## MRPL51 Large ribosomal subunit protein mL51 in Homo sapiens

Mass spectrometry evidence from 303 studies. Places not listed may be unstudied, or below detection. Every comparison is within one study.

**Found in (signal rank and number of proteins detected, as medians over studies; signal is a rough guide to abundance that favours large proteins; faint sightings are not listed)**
- prostate cancer cells; #1700 of 9600 (1 study)
- induced hepatocytes; #1400 of 5900 (1 study)
- VL-17A cells; #1500 of 6100 (1 study)
- SK-N-BE(2)-C cells; #1500 of 4700 (1 study)
- BE(2)-C cells; #1900 of 7400 (1 study)
- THP-1 macrophages (Homo sapiens with Vaccinia virus); #2000 of 7200 (1 study)
- PEO1 cells; #2000 of 6300 (1 study)
- fibroblasts (Homo sapiens with Human betaherpesvirus 5); #2100 of 6900 (1 study)
- prostate cancer organoids; #2200 of 7100 (1 study)
- RH36 cells; #1800 of 4300 (1 study)
- left ventricle; #2100 of 6100 (2 studies, 1400 to 2900)
- umbilical vein endothelial cells; #2100 of 5900 (2 studies, 1000 to 3200)
- C3A cells; #1600 of 3400 (1 study)
- MM.1S cells; #2100 of 5400 (5 studies, 1900 to 5000)
- HepaRG cells; #1200 of 1800 (1 study)
- renal proximal tubular epithelial cells (Homo sapiens with BK polyomavirus); #2300 of 6400 (1 study)
- MAST109 cells; #2700 of 8700 (1 study)
- KCNR cells; #2700 of 8700 (1 study)
- heart; #1900 of 4200 (1 study)
- MD55A3 cells; #2600 of 7700 (1 study)
- skin fibroblasts; #2600 of 7300 (2 studies, 2400 to 2800)
- prostate tumor orthograft (Homo sapiens with Mus musculus); #1700 of 3100 (1 study)
- DAOY cells; #2300 of 5900 (2 studies, 1900 to 2800)
- renal proximal tubular epithelial cells; #2400 of 6400 (1 study)
- HMC3 cells; #2800 of 8100 (2 studies, 2100 to 3400)
- AMO-1 cells; #2000 of 3900 (2 studies, 780 to 3200)
- lung; #3000 of 8800 (1 study)
- Mast97 cells; #3000 of 8700 (1 study)
- diffuse intrinsic pontine glioma cells; #1900 of 3300 (1 study)
- GSC456 glioblastoma stem cells; #2800 of 7000 (1 study)
- BLM cells; #3000 of 7700 (1 study)
- AML cells; #2800 of 6600 (1 study)
- low-grade serous ovarian carcinoma cell lines; #2500 of 5500 (1 study)
- MelJuSo cells; #2800 of 6700 (1 study)
- A431 cells; #2700 of 6200 (2 studies, 2100 to 3200)
- QBI-293 cells; #2900 of 7000 (1 study)
- RPE1 cells; #2200 of 4200 (2 studies, 1900 to 2600)
- N/TERT-1 keratinocytes; #2900 of 6900 (1 study)
- NCI-H1975 cells; #3100 of 7900 (1 study)
- Ramos cells; #2800 of 6600 (3 studies, 1900 to 3800)
- MIA PaCa-2 cells; #2900 of 6800 (3 studies, 2900 to 3700)
- THP-1 macrophages; #2800 of 6300 (2 studies, 2200 to 3400)
- HEK293T cells (Homo sapiens with Severe acute respiratory syndrome coronavirus 2); #2600 of 5200 (1 study)
- HaCaT cells; #2900 of 6800 (2 studies, 2500 to 3400)
- SK-MEL-147 cells; #3200 of 8000 (1 study)
- iPSC-derived astrocytes; #3000 of 6800 (3 studies, 2300 to 3500)
- HMy2.C1R cells; #3200 of 7700 (1 study)
- HSMM-C3 cells; #2300 of 4100 (1 study)
- lung endothelial cells; #3400 of 8500 (1 study)
- A2780 cells; #3200 of 7600 (2 studies, 2600 to 3800)
- A549 cells (Homo sapiens with Influenza A virus); #3400 of 8600 (3 studies, 3200 to 4800)
- EGI-1 cells; #2800 of 5800 (1 study)
- MEG-01 cells; #3200 of 7300 (2 studies, 2600 to 3800)
- keratinocytes; #2400 of 4000 (2 studies, 2100 to 2700)
- brain endothelial cells; #3500 of 8500 (1 study)
- brainstem organoids; #2100 of 3000 (1 study)
- skin tumor; #3000 of 6500 (1 study)
- kidney endothelial cells; #3500 of 8500 (1 study)
- aortic endothelial cells; #3500 of 8600 (1 study)
- K029A cells; #3100 of 6600 (1 study)
- HFFF-TERT fibroblasts (Homo sapiens with human cytomegalovirus); #2900 of 5800 (1 study)
- colorectal tumor; #3500 of 8000 (2 studies, 530 to 6400)
- cancer cell lines; #3200 of 6900 (2 studies, 2800 to 3600)
- LNCaP cells; #3100 of 6400 (4 studies, 1400 to 4500)
- GP2d cells; #3100 of 6200 (1 study)
- colon organoids; #3300 of 6800 (1 study)
- valve interstitial cells; #3400 of 7600 (1 study)
- neuroblastoma cells; #2400 of 3800 (1 study)
- SH-SY5Y cells; #3600 of 8400 (9 studies, middle half 2700 to 4200)
- HEK293 cells; #3300 of 7100 (17 studies, middle half 3100 to 3800)
- NCI-H2030 cells; #3000 of 5600 (2 studies, 2900 to 3000)
- Merkel cell carcinoma xenograft tumor (Homo sapiens with Mus musculus); #4100 of 11000 (1 study)
- patient-derived tumoroids; #3300 of 6600 (1 study)
- MDA-MB-231 cells; #3400 of 7000 (5 studies, 1300 to 4600)
- MCF-7 cells; #3300 of 6500 (8 studies, middle half 2000 to 3400)
- KMS-34 cells; #2800 of 4700 (1 study)
- coronary artery endothelial cells; #2800 of 4800 (1 study)
- OV231 cells; #3500 of 7200 (1 study)
- leukemic stem/progenitor cells; #3700 of 7800 (1 study)
- Huh7 cells (Homo sapiens with Severe acute respiratory syndrome coronavirus 2); #3600 of 7600 (1 study)
- SK-MEL-239 cells; #2900 of 4700 (1 study)
- colon cancer cells; #3300 of 6100 (1 study)
- dermal microvascular endothelial cells; #3400 of 6500 (1 study)
- ovarian tumor; #4000 of 8900 (1 study)
- bone marrow mesenchymal stem cells; #3500 of 7100 (1 study)
- liver endothelial cells; #3900 of 8400 (1 study)
- MDA-MB-468 cells; #4400 of 11000 (1 study)
- blastocyst; #3200 of 5800 (1 study)
- LS1034 cells; #3800 of 7900 (1 study)
- HEK293T cells; #3600 of 7100 (15 studies, middle half 2800 to 4400)
- blood outgrowth endothelial cells; #3900 of 8300 (1 study)
- IMR-90 cells; #3700 of 7500 (1 study)
- giant cell tumor of bone cells; #3600 of 7000 (1 study)
- HepG2 cells; #3800 of 7700 (11 studies, middle half 3400 to 5200)
- BT-474 cells; #3700 of 7300 (2 studies, 2400 to 4900)
- SK-MEL-2 cells; #3500 of 6600 (1 study)
- 22Rv1 cells; #3100 of 5200 (3 studies, 2900 to 3300)
- myocardium; #3300 of 6000 (1 study)
- SK-OV-3 cells; #2700 of 3900 (1 study)
- induced pluripotent stem cells; #3800 of 7800 (7 studies, 970 to 5500)
- NBL-S cells; #2700 of 3900 (1 study)
- osteosarcoma cells; #3700 of 7100 (1 study)
- K562 cells; #3600 of 6900 (7 studies, 2400 to 5300)
- U2OS cells; #3700 of 7300 (6 studies, 2000 to 6200)
- KM12 cells; #3200 of 5500 (2 studies, 2800 to 3700)
- SW480 cells; #4000 of 8200 (4 studies, 3200 to 5000)
- mobilized peripheral blood CD34+ cells; #4000 of 8300 (1 study)
- DLD-1 cells; #4200 of 8900 (3 studies, 3200 to 5400)
- embryonic stem cells; #3700 of 7200 (5 studies, 1500 to 4400)
- A549 cells; #3600 of 6800 (10 studies, middle half 2300 to 4400)
- RC-K8 cells; #3900 of 7800 (1 study)
- SW620 cells; #4000 of 7900 (1 study)
- iPSC-derived macrophages; #4300 of 9100 (1 study)
- SK-MEL-28 cells; #4600 of 11000 (1 study)
- 293T cells (Homo sapiens with Severe acute respiratory syndrome coronavirus 2); #3900 of 7600 (1 study)
- 293T cells; #3900 of 7600 (1 study)
- right atrium; #3300 of 5300 (1 study)
- HT-29 cells; #4100 of 8300 (4 studies, 1700 to 4500)
- iPSC-derived cardiomyocytes; #3600 of 6200 (3 studies, 1600 to 4100)
- SW1463 cells; #4200 of 8600 (1 study)
- SK-N-BE(2) cells; #3400 of 5600 (1 study)
- LS180 cells; #4800 of 11000 (1 study)
- fibroblasts; #3900 of 7200 (2 studies, 2600 to 5200)
- BT40 cells; #3200 of 4600 (1 study)
- HCT116 cells; #3800 of 6700 (13 studies, middle half 3600 to 3900)
- osteoblasts; #3900 of 7100 (1 study)
- HT-1080 cells; #3900 of 6900 (2 studies, 2200 to 5500)
- endothelial colony forming cells; #4300 of 8300 (1 study)
- kidney cortex; #3700 of 6200 (1 study)
- MEL202 R625G-DEG cells; #4200 of 7900 (1 study)
- HUVEC; #4400 of 8500 (3 studies, 3500 to 5600)
- OVCAR-8 cells; #3700 of 6000 (1 study)
- Huh7 cells; #4100 of 7500 (8 studies, middle half 3200 to 4700)
- SNU-C5 cells; #4300 of 8000 (1 study)
- SNU-C5 cells (Homo sapiens with Escherichia coli); #4600 of 9100 (1 study)
- T-REx-293 cells; #4500 of 8900 (1 study)
- left atrium; #3500 of 5300 (1 study)
- KYSE-270 cells; #4400 of 8300 (1 study)
- iPSC-derived astrocytes (Homo sapiens with JC polyomavirus); #4200 of 7600 (1 study)
- SKOV3-IP1 cells; #3800 of 6300 (1 study)
- RD cells; #4200 of 7700 (2 studies, 1900 to 6600)
- pluripotent stem cells; #3600 of 5600 (1 study)
- HFFF-TERT fibroblasts; #3900 of 6400 (2 studies, 3100 to 4700)
- HFFF-TERT fibroblasts (Homo sapiens with Vaccinia virus); #3900 of 6500 (2 studies, 3200 to 4600)
- cardiac endothelial cells; #4500 of 8400 (1 study)
- HAP1 cells; #4400 of 7900 (4 studies, 4000 to 5300)
- MCF10A cells; #4200 of 7200 (3 studies, 3200 to 4200)
- astrocytes; #3700 of 5600 (1 study)
- gastric cancer cell lines; #4300 of 7500 (1 study)
- A375R cells; #3700 of 5600 (1 study)
- PNT1A cells; #3600 of 5300 (1 study)
- TEX cells; #4100 of 6800 (1 study)
- astrocytes (Homo sapiens with Severe acute respiratory syndrome coronavirus 2); #3700 of 5600 (1 study)
- cultured cancer cells; #4600 of 8300 (1 study)
- hepatocytes; #3600 of 5200 (1 study)
- OV81.2 cells; #4200 of 7200 (1 study)
- astrocytes (Homo sapiens with Human immunodeficiency virus 1 with Severe acute respiratory syndrome coronavirus 2); #3700 of 5600 (1 study)
- THP-1 cells; #4000 of 6200 (3 studies, 3300 to 4100)
- A-498 cells; #4300 of 7400 (1 study)
- HFFF-TERT fibroblasts (Homo sapiens with Human betaherpesvirus 5); #4500 of 7800 (1 study)
- embryoid bodies; #5000 of 9500 (1 study)
- Calu-3 cells (Homo sapiens with Severe acute respiratory syndrome coronavirus 2); #4400 of 7400 (2 studies, 4200 to 4600)
- stem cell-derived cerebral organoids; #3800 of 5600 (1 study)
- pericytes; #4100 of 6500 (1 study)
- iPSC-derived midbrain progenitor cells; #4200 of 6700 (1 study)
- MV4-11 cells; #4200 of 6700 (3 studies, 3000 to 5300)
- LPS141 cells; #4200 of 6600 (1 study)
- PC-3 cells; #4500 of 7600 (3 studies, 3700 to 5100)
- Calu-3 cells; #4500 of 7400 (1 study)
- cancer-associated fibroblasts; #4200 of 6400 (1 study)
- pericytes (Homo sapiens with Severe acute respiratory syndrome coronavirus 2); #4200 of 6500 (1 study)
- lymphoma cell lines; #5000 of 9100 (1 study)
- T-ALL cells; #4500 of 7500 (1 study)
- dermal fibroblasts; #4600 of 7500 (2 studies, 3200 to 5900)
- Huh7 cells (Homo sapiens with SARS coronavirus); #4300 of 6500 (1 study)
- enteroids; #4200 of 6300 (1 study)
- H441 cells; #4700 of 7700 (2 studies, 4100 to 5200)
- NCI-H660 cells; #5200 of 9500 (1 study)
- A375 cells; #4800 of 8000 (4 studies, 2800 to 5300)
- A549 cells (Homo sapiens with Simian adenovirus Y25 with Severe acute respiratory syndrome coronavirus 2); #4300 of 6400 (1 study)
- pericytes (Homo sapiens with Human immunodeficiency virus 1 with Severe acute respiratory syndrome coronavirus 2); #4400 of 6500 (1 study)
- JJN-3 cells; #5000 of 8400 (1 study)
- Flp-In 293 cells; #4800 of 7700 (1 study)
- T47D cells; #4500 of 6900 (1 study)
- HEK293 Flp-In cells; #5000 of 8400 (1 study)
- adrenal gland; #4300 of 6300 (1 study)
- skin organoid epidermis; #4600 of 7100 (1 study)
- SUM159PT cells; #4700 of 7200 (1 study)
- NCI-H929 cells; #5100 of 8500 (1 study)
- OVCAR-3 cells; #5200 of 8700 (2 studies, 4300 to 6100)
- SaOS-2 cells; #4700 of 7000 (1 study)
- 1321N1 cells; #5900 of 11000 (1 study)
- induced neurons; #5200 of 8100 (2 studies, 4200 to 6100)
- Caco-2 cells (Homo sapiens with Severe acute respiratory syndrome coronavirus 2); #4900 of 7400 (1 study)
- iPSC-derived dopaminergic neurons; #5400 of 8800 (1 study)
- Caco-2 cells; #4900 of 7400 (1 study)
- pancreatic neuroendocrine neoplasm; #4800 of 7000 (1 study)
- BT-549 cells; #4900 of 7200 (2 studies, 4600 to 5200)
- WM239A cells; #4900 of 7200 (1 study)
- ARPE-19 cells; #5300 of 8300 (1 study)
- VCaP cells; #4900 of 7100 (1 study)
- PSN1 cells; #5500 of 8900 (1 study)
- glioma stem cells; #5400 of 8500 (2 studies, 4900 to 5900)
- OCI-Ly1 cells; #5200 of 7900 (1 study)
- foreskin fibroblasts; #5000 of 7200 (1 study)
- D283 Med cells; #5800 of 9600 (1 study)
- Jurkat cells; #5500 of 8400 (3 studies, 3400 to 5800)
- SU.86.86 cells; #5500 of 7900 (1 study)
- kidney tubular epithelial cells; #5900 of 9200 (1 study)
- trophectoderm-like cells; #5800 of 8600 (1 study)

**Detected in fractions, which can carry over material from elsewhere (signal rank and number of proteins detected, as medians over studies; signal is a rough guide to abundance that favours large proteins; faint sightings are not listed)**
- umbilical vein endothelial cells, mitochondria; #370 of 2900 (1 study)
- HEK293T cells, mitoribosomes; #160 of 580 (1 study)
- K562 cells, mitochondria; #390 of 3100 (1 study)
- HEK293T cells, mitochondria; #600 of 2800 (2 studies, 480 to 720)
- U2OS cells, mitochondria-enriched membranes; #890 of 3900 (1 study)
- HEK293 cells, mitochondria; #790 of 2700 (3 studies, 300 to 1300)

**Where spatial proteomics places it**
- mitochondrion; Flp-In 293 cells, MRC-5 cells, fibroblasts, HFFF2 cells, HEK293 cells, THP-1 cells, iNeurons

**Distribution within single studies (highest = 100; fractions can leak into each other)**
- HepG2 cells 100, HuH-1 cells 80, HuH-6 cells 68, Huh7 cells 51, down to SNU-387 cells 13
- HepG2 cells 100, HuH-1 cells 81, Huh-6 cells 68, Huh7 cells 51, down to SNU-387 cells 13

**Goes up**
- human 22Rv1 prostate cancer cells vs human RWPE-1 benign prostate epithelial cells; 22Rv1 prostate cancer cells vs benign RWPE-1 cells, both in MEM: 1.5-fold (n=3)
- primary B cells isolated from human peripheral blood and cultured; EBV infection (4 days) vs uninfected: 1.4-fold (n=3)
- primary B cells isolated from human peripheral blood and cultured; EBV infection (7 days) vs uninfected: 1.4-fold (n=3)
- human HT-29 colorectal adenocarcinoma cells; 50 µM mitragynine (24 h) vs DMSO vehicle: 1.7-fold (n=5)
- human Huh7 cells; 10 µM DUBTAC A1 (48 h) vs DMSO: 1.6-fold (n=3)
- NP-40-insoluble fraction of human IMR90 lung fibroblasts; replicative senescent vs proliferative: 1.6-fold (n=4)
- proliferative early-passage human IMR90 lung fibroblasts; Inflachromene (5 days) vs untreated: 1.5-fold (n=3)
- human Ff-I01 iPSCs differentiated into hepatocyte-like cells in 2D culture; day 17 of differentiation vs day 0 iPSCs: 1.8-fold (n=2)
- human LNCaP prostate cancer cells vs human RWPE-1 benign prostate epithelial cells; LNCaP prostate cancer cells vs benign RWPE-1 cells, both in MEM: 1.8-fold (n=3)
- human PANC-1 pancreatic cancer cells; RMC-7977 (168 h) vs DMSO: 2-fold (n=3)
- pancreatic cells differentiated in vitro from human embryonic stem cell line HUES8; day 59 duct-like organoids vs day 13 pancreatic progenitors: 1.4-fold (n=3)
- human SH-SY5Y neuroblastoma cells; differentiation for 10 days vs undifferentiated, wild type: 1.6-fold (n=3)
- human SW620 colorectal adenocarcinoma cells vs human SW480 colorectal adenocarcinoma cells; SW620 vs SW480 cells: 1.3-fold (n=3)
- PMA-differentiated human THP-1 macrophages; MVA infection (12 h) vs mock-infected (12 h): 1.3-fold (n=2)
- PMA-differentiated human THP-1 macrophages vs human THP-1 cells; PMA-differentiated M0 macrophages vs undifferentiated THP-1 monocytes: 1.9-fold (n=3)

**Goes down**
- differentiated polarized monolayers of human ARPE-19 cells; LPS (24 h) vs untreated: 2.3-fold (n=3)
- cultured human cancer cells; IMT1 (24 h) vs untreated: 2.7-fold (n=5)
- cultured human cancer cells; IMT1 (48 h) vs untreated: 2.5-fold (n=5)
- cultured human cancer cells; IMT1 (96 h) vs untreated: 3-fold (n=5)
- embryoid bodies differentiated from human hi12 iPSCs vs human hi12 induced pluripotent stem cells; embryoid bodies vs iPSCs: 1.4-fold (n=3)
- human HEK293 cells grown on glucose medium; Orf9b expression vs mock, in TOM70 knockdown cells: quantified only in TOM70 KD mock (n=4)
- mitochondria isolated from human HEK293 cells; GTPBP8 knockout vs wild type: 2-fold (n=3)
- human HEK293 cells; ATP5F1B knockout vs wild type: 1.7-fold (n=3)
- human HEK cells with inducible His-tagged SPG7; doxycycline-induced SPG7 E409Q vs uninduced (DMSO): 3-fold (n=5)
- human HEK293T cells; chronic heat stress 39 °C for 4 days vs 37 °C, Hsp90α knockout: 1.9-fold (n=3)
- human HEK293T cells; chronic heat stress 39 °C for 4 days vs 37 °C, Hsp90β knockout: 1.6-fold (n=3)
- H9 human embryonic stem cells differentiating into induced neurons by NGN2 induction; day 8 vs day 0 of neuronal differentiation: 1.5-fold (n=2)
- H9 human embryonic stem cells differentiating into induced neurons by NGN2 induction; day 10 vs day 0 of neuronal differentiation: 1.5-fold (n=2)
- H9 human embryonic stem cells differentiating into induced neurons by NGN2 induction; day 12 vs day 0 of neuronal differentiation: 1.6-fold (n=2)
- human KOLF2.1J iPSCs differentiated into neurons in culture; day 21 of neuronal differentiation vs undifferentiated iPSCs: 2.2-fold (n=5)
- human JMSU1 bladder cancer cells; erdafitinib-resistant vs parental: 1.7-fold (n=3)
- human MCF7 breast cancer cells; long-term estrogen deprivation vs parental regular medium: 1.5-fold (n=3)
- human MDA-MB-231 triple-negative breast cancer cells; TR-57 (150 nM, 48 h) vs DMSO vehicle: 3.9-fold (n=11)
- human NCI-H2030 lung cancer cells; CDS2 knockout vs control sgRNA: 1.5-fold (n=4)
- human pancreatic ductal adenocarcinoma cells; JWJ-01-306 (5 days) vs DMSO: 1.6-fold (n=3)
- human PC-3 prostate cancer cells; β-boswellic acid (50 µM, 48 h) vs untreated: 1.5-fold (n=3)
- in vitro differentiated human SGBS adipocytes; 10 µM TBBPA vs DMSO (8 days): 2.2-fold (n=4)
- human pluripotent stem cells differentiating into cerebral organoids; 4 days vs 0 min of differentiation: 1.3-fold (n=4)
- human pluripotent stem cells differentiating into cerebral organoids; 8 days vs 0 min of differentiation: 1.3-fold (n=4)
- human SW1222 colorectal cancer cells; hypoxia vs normoxia, both at pH 7.4: 2.4-fold (n=3)

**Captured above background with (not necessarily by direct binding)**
- BioID streptavidin pull-downs of BirA*-ARGLU1 from human Flp-In T-REx 293 cells vs streptavidin pull-downs of BirA* control from human Flp-In T-REx 293 cells; BirA*-ARGLU1 pull-down vs BirA* alone, both vehicle-treated: quantified only in ARGLU1 vehicle (n=2)
- anti-FLAG pull-downs from human HEK293T cells; NDUFAB1-FLAG pull-down vs wild-type control pull-down: 3-fold (n=3)
- anti-FLAG pull-downs from mitochondria of human HEK293T Flp-In T-REx cells; GTPBP5::FLAG pull-down vs control HEK293T FLAG pull-down: 12-fold (n=2)
- Strep-Tactin pull-downs from human HEK293T cell lysate; H1.2 pull-down vs empty beads: 89-fold (n=3)
- Af1521 macrodomain pull-downs from human HEK293T cells expressing YFP-PARP14 vs empty control-bead pull-downs from human HEK293T cells expressing YFP-PARP14; Af1521 beads vs empty beads, with wild-type PARP14 expressed: quantified only in WT Af1521 (n=5, technical repeats)
- Af1521 macrodomain pull-downs from human HEK293T cells expressing YFP-PARP14 vs empty control-bead pull-downs from human HEK293T cells expressing YFP-PARP14; Af1521 beads vs empty beads, with macrodomain 1 mutant PARP14 expressed: quantified only in MD1 Af1521 (n=5, technical repeats)
- anti-HA pull-downs from human Huh7.5 hepatoma cells; HA-tagged IGF2BP2 pull-down vs empty-vector control pull-down, mock-infected: quantified only in IGF2BP2 mock (n=5)
- anti-HA pull-downs from human Huh7.5 hepatoma cells; HA-tagged IGF2BP2 pull-down vs empty-vector control pull-down, Zika virus-infected: quantified only in IGF2BP2 ZIKV (n=5)

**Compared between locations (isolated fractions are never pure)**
- Homo sapiens CD4+ T cells; membrane/organelle fraction vs cytosol, resting cells: 6.8-fold higher (n=3)
- Homo sapiens; foreskin fibroblasts vs H9 embryonic stem cells: 1.4-fold lower (n=3)
- Homo sapiens; HepG2 cells vs PH5CH hepatocytes: 3.2-fold higher (n=3)